Title: Protein content of mitochondria isolated from human HEK293 cells (rows 1–284 of 3412)

Mitochondria were isolated from wild-type human embryonic kidney HEK293 cells and their proteins measured by label-free mass spectrometry. The cells served as the parental control in a study of how the small TIM chaperones of the intermembrane space help assemble cytochrome c oxidase (Complex IV).

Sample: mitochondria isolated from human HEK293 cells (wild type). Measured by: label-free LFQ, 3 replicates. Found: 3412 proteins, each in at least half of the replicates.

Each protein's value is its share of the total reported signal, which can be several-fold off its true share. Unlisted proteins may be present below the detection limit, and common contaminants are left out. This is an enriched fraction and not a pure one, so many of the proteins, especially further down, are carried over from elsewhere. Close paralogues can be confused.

- HSPD1 (60 kDa heat shock protein, mitochondrial) [P10809] — 4.2%
- HSPA9 (Stress-70 protein, mitochondrial) [P38646] — 2.1%
- ACTB (Actin, cytoplasmic 1) [P60709] — 1.9%
- ATP5F1B (ATP synthase F(1) complex subunit beta, mitochondrial) [P06576] — 1.6%
- MDH2 (Malate dehydrogenase, mitochondrial) [P40926] — 1.4%
- ATP5F1A (ATP synthase F(1) complex subunit alpha, mitochondrial) [P25705] — 1.4%
- SLC25A5 (ADP/ATP translocase 2) [P05141] — 1.2%
- ALDOA (Fructose-bisphosphate aldolase A) [P04075] — 1.1%
- TUFM (Elongation factor Tu, mitochondrial) [P49411] — 1.1%
- HSPE1 (10 kDa heat shock protein, mitochondrial) [P61604] — 1.1%
- HSP90B1 (Endoplasmin) [P14625] — 0.99%
- GAPDH (Glyceraldehyde-3-phosphate dehydrogenase) [P04406] — 0.98%
- C1QBP (Complement component 1 Q subcomponent-binding protein, mitochondrial) [Q07021] — 0.93%
- PHB1 (Prohibitin 1) [P35232] — 0.91%
- ATP1A1 (Sodium/potassium-transporting ATPase subunit alpha-1) [P05023] — 0.83%
- LRPPRC (Leucine-rich PPR motif-containing protein, mitochondrial) [P42704] — 0.8%
- SHMT2 (Serine hydroxymethyltransferase, mitochondrial) [P34897] — 0.77%
- ACTN4 (Alpha-actinin-4) [O43707] — 0.73%
- PRDX3 (Thioredoxin-dependent peroxide reductase, mitochondrial) [P30048] — 0.63%
- VDAC1 (Non-selective voltage-gated ion channel VDAC1) [P21796] — 0.62%
- HSPA5 (Endoplasmic reticulum chaperone BiP) [P11021] — 0.6%
- SPTAN1 (Spectrin alpha chain, non-erythrocytic 1) [Q13813] — 0.6%
- OAT (Ornithine aminotransferase, mitochondrial) [P04181] — 0.6%
- GOT2 (Aspartate aminotransferase, mitochondrial) [P00505] — 0.54%
- CANX (Calnexin) [P27824] — 0.54%
- PHB2 (Prohibitin-2) [Q99623] — 0.53%
- CALR (Calreticulin) [P27797] — 0.52%
- PDIA3 (Protein disulfide-isomerase A3) [P30101] — 0.5%
- P4HB (Protein disulfide-isomerase) [P07237] — 0.5%
- TRAP1 (Heat shock protein 75 kDa, mitochondrial) [Q12931] — 0.47%
- CS (Citrate synthase, mitochondrial) [O75390] — 0.46%
- VDAC2 (Non-selective voltage-gated ion channel VDAC2) [P45880] — 0.45%
- ALDH18A1 (Delta-1-pyrroline-5-carboxylate synthase) [P54886] — 0.44%
- SPTBN1 (Spectrin beta chain, non-erythrocytic 1) [Q01082] — 0.43%
- HSPA1A/HSPA1B (Heat shock 70 kDa protein 1A) [P0DMV8] — 0.42%
- MYH10 (Myosin-10) [P35580] — 0.42%
- ACAT1 (Acetyl-CoA acetyltransferase, mitochondrial) [P24752] — 0.41%
- AK2 (Adenylate kinase 2, mitochondrial) [P54819] — 0.4%
- SSBP1 (Single-stranded DNA-binding protein, mitochondrial) [Q04837] — 0.38%
- DLD (Dihydrolipoyl dehydrogenase, mitochondrial) [P09622] — 0.35%
- H2AC14/H2AC12/H2AJ/… (Histone H2A type 1-J) [Q99878] — 0.35%
- PKM (Pyruvate kinase PKM) [P14618] — 0.35%
- EEF1A1/EEF1A1P5 (Elongation factor 1-alpha 1) [P68104] — 0.35%
- EZR (Ezrin) [P15311] — 0.35%
- MYH9 (Myosin-9) [P35579] — 0.34%
- PRDX1 (Peroxiredoxin-1) [Q06830] — 0.34%
- FLNA (Filamin-A) [P21333] — 0.34%
- IMMT (MICOS complex subunit MIC60) [Q16891] — 0.33%
- SDHA (Succinate dehydrogenase [ubiquinone] flavoprotein subunit, mitochondrial) [P31040] — 0.32%
- HSP90AB1 (Heat shock protein HSP 90-beta) [P08238] — 0.32%
- HSPA8 (Heat shock cognate 71 kDa protein) [P11142] — 0.32%
- ENO1 (Alpha-enolase) [P06733] — 0.3%
- ANXA2/ANXA2P2 (Annexin A2) [P07355] — 0.3%
- COX4I1 (Cytochrome c oxidase subunit 4 isoform 1, mitochondrial) [P13073] — 0.29%
- GATD3 (Glutamine amidotransferase-like class 1 domain-containing protein 3, mitochondrial) [P0DPI2] — 0.27%
- PRDX4 (Peroxiredoxin-4) [Q13162] — 0.27%
- ATAD3A (ATPase family AAA domain-containing protein 3A) [Q9NVI7] — 0.27%
- GANAB (Neutral alpha-glucosidase AB) [Q14697] — 0.27%
- AIFM1 (Apoptosis-inducing factor 1, mitochondrial) [O95831] — 0.27%
- GLUD1/GLUD2 (Glutamate dehydrogenase 1, mitochondrial) [P00367] — 0.26%
- H2BC13/H2BC14/H2BC15/… (Histone H2B type 1-L) [Q99880] — 0.26%
- ECHS1 (Enoyl-CoA hydratase, mitochondrial) [P30084] — 0.26%
- TFAM (Transcription factor A, mitochondrial) [Q00059] — 0.25%
- SFXN1 (Sideroflexin-1) [Q9H9B4] — 0.25%
- ACO2 (Aconitate hydratase, mitochondrial) [Q99798] — 0.25%
- TUBB4B (Tubulin beta-4B chain) [P68371] — 0.25%
- EEF2 (Elongation factor 2) [P13639] — 0.25%
- HADHA (Trifunctional enzyme subunit alpha, mitochondrial) [P40939] — 0.25%
- AHNAK (Neuroblast differentiation-associated protein AHNAK) [Q09666] — 0.25%
- ATP5PD (ATP synthase peripheral stalk subunit d, mitochondrial) [O75947] — 0.24%
- ATP2A2 (Sarcoplasmic/endoplasmic reticulum calcium ATPase 2) [P16615] — 0.24%
- BCAP31 (B-cell receptor-associated protein 31) [P51572] — 0.23%
- EPB41L2 (Band 4.1-like protein 2) [O43491] — 0.23%
- IDH3A (Isocitrate dehydrogenase [NAD] subunit alpha, mitochondrial) [P50213] — 0.22%
- UQCRC1 (Cytochrome b-c1 complex subunit 1, mitochondrial) [P31930] — 0.22%
- DYNC1H1 (Cytoplasmic dynein 1 heavy chain 1) [Q14204] — 0.22%
- CKAP4 (Cytoskeleton-associated protein 4) [Q07065] — 0.22%
- LONP1 (Lon protease homolog, mitochondrial) [P36776] — 0.22%
- PPIA (Peptidyl-prolyl cis-trans isomerase A) [P62937] — 0.22%
- UQCRC2 (Cytochrome b-c1 complex subunit 2, mitochondrial) [P22695] — 0.22%
- BSG (Basigin) [P35613] — 0.22%
- PPIF (Peptidyl-prolyl cis-trans isomerase F, mitochondrial) [P30405] — 0.22%
- IRS4 (Insulin receptor substrate 4) [O14654] — 0.22%
- VIM (Vimentin) [P08670] — 0.21%
- ACTA1/ACTC1/ACTG2/… (Actin, alpha skeletal muscle) [P68133] — 0.21%
- LRRC59 (Leucine-rich repeat-containing protein 59) [Q96AG4] — 0.21%
- PGRMC1 (Membrane-associated progesterone receptor component 1) [O00264] — 0.21%
- RPN1 (Dolichyl-diphosphooligosaccharide--protein glycosyltransferase subunit 1) [P04843] — 0.21%
- SOD2 (Superoxide dismutase [Mn], mitochondrial) [P04179] — 0.21%
- COX5A (Cytochrome c oxidase subunit 5A, mitochondrial) [P20674] — 0.2%
- COX5B (Cytochrome c oxidase subunit 5B, mitochondrial) [P10606] — 0.19%
- CALM3/CALM2/CALM1 (Calmodulin-3) [P0DP25] — 0.19%
- ETFA (Electron transfer flavoprotein subunit alpha, mitochondrial) [P13804] — 0.19%
- SLC25A1 (Tricarboxylate transport protein, mitochondrial) [P53007] — 0.19%
- PDIA4 (Protein disulfide-isomerase A4) [P13667] — 0.19%
- SLC25A3 (Solute carrier family 25 member 3) [Q00325] — 0.19%
- KTN1 (Kinectin) [Q86UP2] — 0.18%
- ETFB (Electron transfer flavoprotein subunit beta) [P38117] — 0.18%
- IARS2 (Isoleucine--tRNA ligase, mitochondrial) [Q9NSE4] — 0.18%
- TUBA1B/TUBA4A (Tubulin alpha-1B chain) [P68363] — 0.18%
- BASP1 (Brain acid soluble protein 1) [P80723] — 0.18%
- PITRM1 (Presequence protease, mitochondrial) [Q5JRX3] — 0.17%
- TIMM44 (Mitochondrial import inner membrane translocase subunit TIM44) [O43615] — 0.17%
- PGAM5 (Serine/threonine-protein phosphatase PGAM5, mitochondrial) [Q96HS1] — 0.17%
- HSD17B10 (3-hydroxyacyl-CoA dehydrogenase type-2) [Q99714] — 0.17%
- PPIB (Peptidyl-prolyl cis-trans isomerase B) [P23284] — 0.17%
- IQGAP1 (Ras GTPase-activating-like protein IQGAP1) [P46940] — 0.17%
- H1-4/H1-3 (Histone H1.4) [P10412] — 0.17%
- PRKCSH (Glucosidase 2 subunit beta) [P14314] — 0.17%
- FASN (Fatty acid synthase) [P49327] — 0.17%
- ATP5PB (ATP synthase peripheral stalk subunit b, mitochondrial) [P24539] — 0.17%
- GRPEL1 (GrpE protein homolog 1, mitochondrial) [Q9HAV7] — 0.17%
- ALDH2 (Aldehyde dehydrogenase, mitochondrial) [P05091] — 0.16%
- FH (Fumarate hydratase, mitochondrial) [P07954] — 0.16%
- MRPL12 (Large ribosomal subunit protein bL12m) [P52815] — 0.16%
- NME2 (Nucleoside diphosphate kinase B) [P22392] — 0.16%
- VDAC3 (Non-selective voltage-gated ion channel VDAC3) [Q9Y277] — 0.16%
- SLIRP (SRA stem-loop-interacting RNA-binding protein, mitochondrial) [Q9GZT3] — 0.16%
- OPA1 (Dynamin-like GTPase OPA1, mitochondrial) [O60313] — 0.16%
- CKB (Creatine kinase B-type) [P12277] — 0.16%
- MTHFD1L (Monofunctional C1-tetrahydrofolate synthase, mitochondrial) [Q6UB35] — 0.16%
- STOML2 (Stomatin-like protein 2, mitochondrial) [Q9UJZ1] — 0.15%
- NNT (NAD(P) transhydrogenase, mitochondrial) [Q13423] — 0.15%
- PDHA1 (Pyruvate dehydrogenase E1 component subunit alpha, somatic form, mitochondrial) [P08559] — 0.15%
- CLTC (Clathrin heavy chain 1) [Q00610] — 0.15%
- SDHB (Succinate dehydrogenase [ubiquinone] iron-sulfur subunit, mitochondrial) [P21912] — 0.15%
- ATP1B3 (Sodium/potassium-transporting ATPase subunit beta-3) [P54709] — 0.15%
- TXNDC5 (Thioredoxin domain-containing protein 5) [Q8NBS9] — 0.14%
- PMPCB (Mitochondrial-processing peptidase subunit beta) [O75439] — 0.14%
- LETM1 (Mitochondrial proton/calcium exchanger protein) [O95202] — 0.14%
- SLC1A5 (Neutral amino acid transporter B(0)) [Q15758] — 0.14%
- HADHB (Trifunctional enzyme subunit beta, mitochondrial) [P55084] — 0.14%
- DHX30 (ATP-dependent RNA helicase DHX30) [Q7L2E3] — 0.14%
- SLC16A1 (Monocarboxylate transporter 1) [P53985] — 0.14%
- YWHAE (14-3-3 protein epsilon) [P62258] — 0.13%
- PDIA6 (Protein disulfide-isomerase A6) [Q15084] — 0.13%
- PDHX (Pyruvate dehydrogenase protein X component, mitochondrial) [O00330] — 0.13%
- H3-3A (Histone H3.3) [P84243] — 0.13%
- DLST (Dihydrolipoyllysine-residue succinyltransferase component of 2-oxoglutarate dehydrogenase complex, mitochondrial) [P36957] — 0.13%
- ME2 (NAD-dependent malic enzyme, mitochondrial) [P23368] — 0.13%
- MYL6 (Myosin light polypeptide 6) [P60660] — 0.13%
- CCT5 (T-complex protein 1 subunit epsilon) [P48643] — 0.13%
- RPS27A/UBA52/UBB/… (Ubiquitin-ribosomal protein eS31 fusion protein) [P62979] — 0.13%
- ACAA2 (3-ketoacyl-CoA thiolase, mitochondrial) [P42765] — 0.12%
- PARP1 (Poly [ADP-ribose] polymerase 1) [P09874] — 0.12%
- H4C1 (Histone H4) [P62805] — 0.12%
- LDHB (L-lactate dehydrogenase B chain) [P07195] — 0.12%
- ATP5IF1 (ATPase inhibitor, mitochondrial) [Q9UII2] — 0.12%
- CYB5R3 (NADH-cytochrome b5 reductase 3) [P00387] — 0.12%
- TOMM70 (Mitochondrial import receptor subunit TOM70) [O94826] — 0.12%
- CCT2 (T-complex protein 1 subunit beta) [P78371] — 0.12%
- PDHB (Pyruvate dehydrogenase E1 component subunit beta, mitochondrial) [P11177] — 0.12%
- HSD17B4 (Peroxisomal multifunctional enzyme type 2) [P51659] — 0.12%
- DARS2 (Aspartate--tRNA ligase, mitochondrial) [Q6PI48] — 0.12%
- PMPCA (Mitochondrial-processing peptidase subunit alpha) [Q10713] — 0.12%
- AFG3L2 (Mitochondrial inner membrane m-AAA protease component AFG3L2) [Q9Y4W6] — 0.12%
- VAPA (Vesicle-associated membrane protein-associated protein A) [Q9P0L0] — 0.12%
- DLAT (Dihydrolipoyllysine-residue acetyltransferase component of pyruvate dehydrogenase complex, mitochondrial) [P10515] — 0.11%
- ATP5PO (ATP synthase peripheral stalk subunit OSCP, mitochondrial) [P48047] — 0.11%
- MSN (Moesin) [P26038] — 0.11%
- CCT8 (T-complex protein 1 subunit theta) [P50990] — 0.11%
- ATP5PF (ATP synthase peripheral stalk subunit F6, mitochondrial) [P18859] — 0.11%
- OXCT1 (Succinyl-CoA:3-ketoacid coenzyme A transferase 1, mitochondrial) [P55809] — 0.11%
- RPL6 (Large ribosomal subunit protein eL6) [Q02878] — 0.11%
- EPB41L3 (Band 4.1-like protein 3) [Q9Y2J2] — 0.11%
- HSP90AA1 (Heat shock protein HSP 90-alpha) [P07900] — 0.11%
- TBRG4 (FAST kinase domain-containing protein 4) [Q969Z0] — 0.11%
- CKMT1A (Creatine kinase U-type, mitochondrial) [P12532] — 0.11%
- CYC1 (Cytochrome c1, heme protein, mitochondrial) [P08574] — 0.11%
- GOLGB1 (Golgin subfamily B member 1) [Q14789] — 0.11%
- MARCKS (Myristoylated alanine-rich C-kinase substrate) [P29966] — 0.11%
- RAB11B (Ras-related protein Rab-11B) [Q15907] — 0.11%
- AGK (Acylglycerol kinase, mitochondrial) [Q53H12] — 0.11%
- ATP5F1C (ATP synthase F(1) complex subunit gamma, mitochondrial) [P36542] — 0.11%
- CALU (Calumenin) [O43852] — 0.11%
- COX17 (Cytochrome c oxidase copper chaperone) [Q14061] — 0.11%
- ECH1 (Delta(3,5)-Delta(2,4)-dienoyl-CoA isomerase, mitochondrial) [Q13011] — 0.11%
- SND1 (Staphylococcal nuclease domain-containing protein 1) [Q7KZF4] — 0.1%
- RPL4 (Large ribosomal subunit protein uL4) [P36578] — 0.1%
- TIMM13 (Mitochondrial import inner membrane translocase subunit Tim13) [Q9Y5L4] — 0.1%
- NDUFAF2 (NADH dehydrogenase [ubiquinone] 1 alpha subcomplex assembly factor 2) [Q8N183] — 0.1%
- IDH3B (Isocitrate dehydrogenase [NAD] subunit beta, mitochondrial) [O43837] — 0.1%
- SLC3A2 (Amino acid transporter heavy chain SLC3A2) [P08195] — 0.1%
- CFL1 (Cofilin-1) [P23528] — 0.1%
- HYOU1 (Hypoxia up-regulated protein 1) [Q9Y4L1] — 0.1%
- TIMM50 (Mitochondrial import inner membrane translocase subunit TIM50) [Q3ZCQ8] — 0.1%
- HEXB (Beta-hexosaminidase subunit beta) [P07686] — 0.1%
- HMGB1/HMGB1P1 (High mobility group protein B1) [P09429] — 0.1%
- SLC25A13 (Electrogenic aspartate/glutamate antiporter SLC25A13, mitochondrial) [Q9UJS0] — 0.1%
- TRMT10C (tRNA methyltransferase 10 homolog C) [Q7L0Y3] — 0.099%
- RRBP1 (Ribosome-binding protein 1) [Q9P2E9] — 0.098%
- PNPT1 (Polyribonucleotide nucleotidyltransferase 1, mitochondrial) [Q8TCS8] — 0.098%
- CTNNA1 (Catenin alpha-1) [P35221] — 0.097%
- ACADM (Medium-chain specific acyl-CoA dehydrogenase, mitochondrial) [P11310] — 0.097%
- GLA (Alpha-galactosidase A) [P06280] — 0.096%
- ESYT1 (Extended synaptotagmin-1) [Q9BSJ8] — 0.096%
- ATP5F1D (ATP synthase F(1) complex subunit delta, mitochondrial) [P30049] — 0.096%
- CHCHD3 (MICOS complex subunit MIC19) [Q9NX63] — 0.095%
- HLA-A (HLA class I histocompatibility antigen, A alpha chain) [P04439] — 0.095%
- OCIAD1 (OCIA domain-containing protein 1) [Q9NX40] — 0.095%
- OGDH (2-oxoglutarate dehydrogenase complex component E1) [Q02218] — 0.093%
- CPOX (Oxygen-dependent coproporphyrinogen-III oxidase, mitochondrial) [P36551] — 0.092%
- NDUFS1 (NADH-ubiquinone oxidoreductase 75 kDa subunit, mitochondrial) [P28331] — 0.091%
- MT-CO2 (Cytochrome c oxidase subunit 2) [P00403] — 0.09%
- RANBP2 (E3 SUMO-protein ligase RanBP2) [P49792] — 0.089%
- SCP2 (Sterol carrier protein 2) [P22307] — 0.089%
- PFN1 (Profilin-1) [P07737] — 0.089%
- EIF5A/EIF5AL1/EIF5A2 (Eukaryotic translation initiation factor 5A-1) [P63241] — 0.088%
- CCT3 (T-complex protein 1 subunit gamma) [P49368] — 0.088%
- RPL7A (Large ribosomal subunit protein eL8) [P62424] — 0.087%
- EBP (3-beta-hydroxysteroid-Delta(8),Delta(7)-isomerase) [Q15125] — 0.087%
- TP53 (Cellular tumor antigen p53) [P04637] — 0.087%
- ALDH1B1 (Aldehyde dehydrogenase X, mitochondrial) [P30837] — 0.087%
- SUCLG1 (Succinate--CoA ligase [ADP/GDP-forming] subunit alpha, mitochondrial) [P53597] — 0.087%
- COX6C (Cytochrome c oxidase subunit 6C) [P09669] — 0.086%
- LAP3 (Cytosol aminopeptidase) [P28838] — 0.086%
- TPI1 (Triosephosphate isomerase) [P60174] — 0.086%
- HNRNPA1/HNRNPA1L2 (Heterogeneous nuclear ribonucleoprotein A1) [P09651] — 0.085%
- ALDH7A1 (Alpha-aminoadipic semialdehyde dehydrogenase) [P49419] — 0.085%
- ITGB1 (Integrin beta-1) [P05556] — 0.085%
- LDHA (L-lactate dehydrogenase A chain) [P00338] — 0.084%
- RPL5 (Large ribosomal subunit protein uL18) [P46777] — 0.084%
- UTRN (Utrophin) [P46939] — 0.084%
- MTHFD1 (C-1-tetrahydrofolate synthase, cytoplasmic) [P11586] — 0.084%
- EDC4 (Enhancer of mRNA-decapping protein 4) [Q6P2E9] — 0.083%
- MYL12A/MYL12B/MYL9 (Myosin regulatory light chain 12A) [P19105] — 0.083%
- PSAP (Prosaposin) [P07602] — 0.082%
- UQCRFS1/UQCRFS1P1 (Cytochrome b-c1 complex subunit Rieske, mitochondrial) [P47985] — 0.082%
- MIA3 (Transport and Golgi organization protein 1 homolog) [Q5JRA6] — 0.082%
- CCT4 (T-complex protein 1 subunit delta) [P50991] — 0.082%
- PRKDC (DNA-dependent protein kinase catalytic subunit) [P78527] — 0.081%
- CCT7 (T-complex protein 1 subunit eta) [Q99832] — 0.081%
- AP2B1 (AP-2 complex subunit beta) [P63010] — 0.081%
- YWHAZ (14-3-3 protein zeta/delta) [P63104] — 0.08%
- CCT6A (T-complex protein 1 subunit zeta) [P40227] — 0.079%
- NDUFS2 (NADH dehydrogenase [ubiquinone] iron-sulfur protein 2, mitochondrial) [O75306] — 0.079%
- TUBB (Tubulin beta chain) [P07437] — 0.078%
- RAP1A (Ras-related protein Rap-1A) [P62834] — 0.077%
- HNRNPA2B1 (Heterogeneous nuclear ribonucleoproteins A2/B1) [P22626] — 0.077%
- CCDC47 (PAT complex subunit CCDC47) [Q96A33] — 0.076%
- SARS2 (Serine--tRNA ligase, mitochondrial) [Q9NP81] — 0.076%
- TSFM (Elongation factor Ts, mitochondrial) [P43897] — 0.076%
- SUCLA2 (Succinate--CoA ligase [ADP-forming] subunit beta, mitochondrial) [Q9P2R7] — 0.076%
- IDH2 (Isocitrate dehydrogenase [NADP], mitochondrial) [P48735] — 0.075%
- DSP (Desmoplakin) [P15924] — 0.075%
- PYCR2 (Pyrroline-5-carboxylate reductase 2) [Q96C36] — 0.075%
- RPL7 (Large ribosomal subunit protein uL30) [P18124] — 0.075%
- MRPS7 (Small ribosomal subunit protein uS7m) [Q9Y2R9] — 0.075%
- MYO1C (Unconventional myosin-Ic) [O00159] — 0.074%
- RAB7A (Ras-related protein Rab-7a) [P51149] — 0.074%
- TCP1 (T-complex protein 1 subunit alpha) [P17987] — 0.074%
- CTSB (Cathepsin B) [P07858] — 0.074%
- RPLP0/RPLP0P6 (Large ribosomal subunit protein uL10) [P05388] — 0.074%
- GRSF1 (G-rich sequence factor 1) [Q12849] — 0.074%
- MCCC2 (Methylcrotonoyl-CoA carboxylase beta chain, mitochondrial) [Q9HCC0] — 0.072%
- ECI1 (Enoyl-CoA delta isomerase 1, mitochondrial) [P42126] — 0.072%
- ATAD1 (Outer mitochondrial transmembrane helix translocase) [Q8NBU5] — 0.072%
- BCAT2 (Branched-chain-amino-acid aminotransferase, mitochondrial) [O15382] — 0.071%
- GNB1 (Guanine nucleotide-binding protein G(I)/G(S)/G(T) subunit beta-1) [P62873] — 0.071%
- B2M (Beta-2-microglobulin) [P61769] — 0.071%
- ECI2 (Enoyl-CoA delta isomerase 2) [O75521] — 0.07%
- HK1 (Hexokinase-1) [P19367] — 0.07%
- AK3 (GTP:AMP phosphotransferase AK3, mitochondrial) [Q9UIJ7] — 0.07%
- TECR (Very-long-chain enoyl-CoA reductase) [Q9NZ01] — 0.069%
- RDX (Radixin) [P35241] — 0.069%
- EPB41 (Protein 4.1) [P11171] — 0.069%
- NDUFAB1 (Acyl carrier protein, mitochondrial) [O14561] — 0.069%
- SLC25A10 (Mitochondrial dicarboxylate carrier) [Q9UBX3] — 0.069%
- SLC12A2 (Solute carrier family 12 member 2) [P55011] — 0.068%
- EMD (Emerin) [P50402] — 0.068%
- CLPX (ATP-dependent clpX-like chaperone, mitochondrial) [O76031] — 0.068%
- RPL8 (Large ribosomal subunit protein uL2) [P62917] — 0.068%
- RPLP2 (Large ribosomal subunit protein P2) [P05387] — 0.068%
- NDUFS6 (NADH dehydrogenase [ubiquinone] iron-sulfur protein 6, mitochondrial) [O75380] — 0.067%
- RPN2 (Dolichyl-diphosphooligosaccharide--protein glycosyltransferase subunit 2) [P04844] — 0.067%
- REEP5 (Receptor expression-enhancing protein 5) [Q00765] — 0.067%
- YBX1 (Y-box-binding protein 1) [P67809] — 0.067%
- EPRS1 (Bifunctional glutamate/proline--tRNA ligase) [P07814] — 0.066%
- NDUFS3 (NADH dehydrogenase [ubiquinone] iron-sulfur protein 3, mitochondrial) [O75489] — 0.066%
- ALDH1L1 (Cytosolic 10-formyltetrahydrofolate dehydrogenase) [O75891] — 0.066%
- RAC1/RAC2 (Ras-related C3 botulinum toxin substrate 1) [P63000] — 0.065%
- PLOD1 (Procollagen-lysine,2-oxoglutarate 5-dioxygenase 1) [Q02809] — 0.065%
- MRPS22 (Small ribosomal subunit protein mS22) [P82650] — 0.065%
- NDUFS5 (NADH dehydrogenase [ubiquinone] iron-sulfur protein 5) [O43920] — 0.065%

Matrix chaperones (HSPD1, HSPA9, HSPE1), ATP synthase F1 subunits and TCA-cycle enzymes such as MDH2 and CS lead the list. Endoplasmic reticulum proteins (HSP90B1, CANX, CALR, PDIA3) and cytoskeletal proteins (ACTB, spectrins, MYH9, MYH10) are also prominent, so this is an enriched but not pure mitochondrial fraction.